**Candida albicans Histone H2B.1 (HTB1) [P48989]**

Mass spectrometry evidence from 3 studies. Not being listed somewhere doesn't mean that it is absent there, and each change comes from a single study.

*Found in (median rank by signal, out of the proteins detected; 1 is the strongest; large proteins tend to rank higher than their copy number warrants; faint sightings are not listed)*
  cultured cells [no. 290 of 3400 (2 studies, 120 to 450)]

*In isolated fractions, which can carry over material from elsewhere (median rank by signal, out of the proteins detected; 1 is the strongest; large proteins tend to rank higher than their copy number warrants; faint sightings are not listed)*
  cultured cells, mitochondria [no. 280 of 2000 (1 study)]

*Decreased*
  YNB-NAG vs YNB minimal medium — Candida albicans SC5314 cells — 2.3-fold (n=4)